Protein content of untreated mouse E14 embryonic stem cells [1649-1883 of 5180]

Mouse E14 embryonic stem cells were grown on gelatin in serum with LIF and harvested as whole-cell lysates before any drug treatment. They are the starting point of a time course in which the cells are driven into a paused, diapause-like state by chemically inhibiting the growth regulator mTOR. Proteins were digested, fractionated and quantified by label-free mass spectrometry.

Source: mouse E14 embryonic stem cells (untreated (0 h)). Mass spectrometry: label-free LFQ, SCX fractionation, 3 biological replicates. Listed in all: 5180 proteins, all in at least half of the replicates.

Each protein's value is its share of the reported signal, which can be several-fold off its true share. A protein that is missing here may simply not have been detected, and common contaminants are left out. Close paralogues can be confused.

gene	amount (ppm)	detected in
Mrm1	57	2/3
Nae1	57	3/3
Denr	56	3/3
Orc1	56	3/3
Aqr	56	3/3
Ddi2	56	3/3
Fam98a	56	3/3
Dctpp1	56	3/3
Kat6b	56	3/3
Ppp1r1a	56	3/3
Crebbp	56	3/3
Arpc5	56	3/3
Fkbp5	56	3/3
Utp3	56	3/3
Vasp	56	3/3
Rfc3	56	3/3
Dhx37	56	3/3
Gdi1	55	3/3
Ddah1	55	3/3
Xrcc1	55	3/3
Zng1	55	3/3
Skt	55	3/3
Atp6v1h	55	3/3
Hpf1	55	3/3
Nudcd1	55	3/3
Ezh2	55	3/3
Timm9	55	3/3
Ctdp1	55	3/3
Ndufb9	55	3/3
Xrcc6	54	3/3
Isg20l2	54	3/3
Ppp4c	54	3/3
Pdlim5	54	3/3
Igbp1	54	3/3
Ap3d1	54	3/3
Ufd1	54	3/3
Ehd4	54	3/3
Ppp1r2	54	3/3
Atp1b3	54	3/3
Sec61g	54	3/3
Sirt1	54	3/3
Acy1	54	3/3
Ppp1r10	54	3/3
Ak1	54	3/3
Exosc5	54	3/3
Dcaf13	54	3/3
Psph	54	3/3
Usp28	53	3/3
Arpc1b	53	3/3
Senp3	53	3/3
Stam2	53	3/3
Cycs	53	3/3
Aldh4a1	53	3/3
Chek1	53	3/3
Tfam	53	3/3
Trip13	53	3/3
Emc8	53	3/3
Cenpf	53	3/3
Atp6v1g1	53	3/3
Wtap	53	3/3
Tpd52l2	53	3/3
Snx1	53	3/3
Taf9	53	3/3
Pitpna	53	3/3
Csrp1	53	3/3
Cops7a	53	3/3
Zwint	53	3/3
Dus3l	52	3/3
Txndc9	52	3/3
Niban2	52	3/3
Mtco2	52	3/3
Eif2b4	52	3/3
Nmral1	52	3/3
Iws1	52	3/3
Skic3	52	3/3
Polr2g	52	3/3
Mrpl19	52	3/3
Tbca	52	3/3
Mapk3	52	3/3
Tpm4	52	3/3
Gnl1	52	3/3
Wdr18	52	3/3
Ssu72	52	3/3
Serpinh1	52	3/3
Atp6v1f	52	3/3
Agfg1	52	3/3
Otub1	52	3/3
Dhx30	52	3/3
Sec23a	52	3/3
Ppp1r14b	52	3/3
Ccdc25	51	3/3
Spin1	51	3/3
RtcA	51	3/3
Plrg1	51	3/3
Elavl2	51	3/3
Chd8	51	3/3
Kif13b	51	3/3
Polr1e	51	3/3
Eif2b1	51	3/3
Polr2j	51	3/3
Trmt5	51	3/3
Brd3	51	3/3
Ecd	51	3/3
Tle4/Tle1	51	3/3
Hibadh	51	3/3
Carnmt1	51	3/3
Cwc27	50	3/3
LRWD1	50	3/3
Ptk7	50	3/3
Sec63	50	3/3
Pbk	50	3/3
Dbr1	50	3/3
Bcam	50	3/3
Pdcd6	50	3/3
Napg	50	3/3
Resf1	50	3/3
Spc25	50	3/3
Ube2z	50	3/3
Atp6v1e1	50	3/3
Grsf1	50	3/3
Frg1	50	3/3
Nln	49	3/3
Rpp30	49	3/3
Lamtor2	49	3/3
Colgalt1	49	3/3
Sap30bp	49	3/3
Rbm12	49	3/3
Ppp1cc	49	3/3
Nol6	49	3/3
Jpt1	49	3/3
Orc4	49	3/3
Znf462	49	3/3
Trmt10c	49	3/3
Cox7a2	49	3/3
Gins2	49	3/3
Ipo4	49	3/3
Dnajb11	49	3/3
Prp4k	49	3/3
Pgp	49	3/3
Ndufs4	49	3/3
Arf4	49	3/3
Far1	49	3/3
Ddah2	48	3/3
Eml4	48	3/3
Stk4	48	3/3
Chmp5	48	3/3
Mad1l1	48	3/3
Bpnt1	48	3/3
Dctn4	48	3/3
Virma	48	3/3
Prmt3	48	3/3
Ptk2	48	3/3
Brd2	48	3/3
Fyttd1	48	3/3
Unc45a	48	3/3
Lsm14b	48	3/3
Hmox2	47	3/3
Pmpca	47	3/3
Nipsnap1	47	3/3
Snap23	47	3/3
Pus1	47	3/3
Ttf2	47	3/3
Phf6	47	3/3
Nol11	47	3/3
Cwf19l1	47	3/3
Ubxn7	47	3/3
Carm1	47	3/3
Ercc6l	47	3/3
Pmm2	47	3/3
Chchd4	47	3/3
Pus10	47	3/3
Pin4	46	3/3
Mvd	46	3/3
Upf2	46	3/3
Orc3	46	3/3
Ubqln1	46	3/3
Cat	46	3/3
Atp13a1	46	3/3
Washc2	46	3/3
Rrp1	46	3/3
Eral1	46	3/3
Aip	46	3/3
Znhit6	46	3/3
Tmem214	46	3/3
Nol8	46	3/3
Mrps10	46	3/3
Golgb1	46	3/3
Ddx10	46	3/3
Myo1c	46	3/3
Edc3	45	3/3
Ndufab1	45	3/3
Pc	45	3/3
Mpdu1	45	3/3
Supt4h1b/Supt4h1a	45	3/3
Tnpo2	45	3/3
Setx	45	3/3
Rnf2	45	3/3
Strn3	45	3/3
Trrap	45	3/3
Thada	45	3/3
Snrnp40	45	3/3
Grcc10	45	3/3
Lamb1	45	3/3
Polr2d	45	3/3
Tsnax	45	3/3
Tbl1x	44	3/3
Sec23ip	44	3/3
Vps13c	44	3/3
Rprd1a	44	3/3
Hsbp1	44	3/3
Pdk1	44	3/3
Skic2	44	3/3
Psme3ip1	44	3/3
Fnta	44	3/3
Stub1	44	3/3
Hdgfl2	44	3/3
Wdr77	44	3/3
Topbp1	44	3/3
Dhx36	44	3/3
Luzp1	44	3/3
Dynll2	44	3/3
Baz2a	44	3/3
Pik3c3	44	3/3
Map4k4	43	3/3
Txlng	43	3/3
Nipsnap3b	43	3/3
Lin7c	43	3/3
Gtf2b	43	3/3
Nsun5	43	3/3
Commd9	43	3/3
Slc4a1ap	43	3/3
Rai14	43	3/3
Wdr74	43	3/3
Tnpo3	43	3/3
Oxct1	43	3/3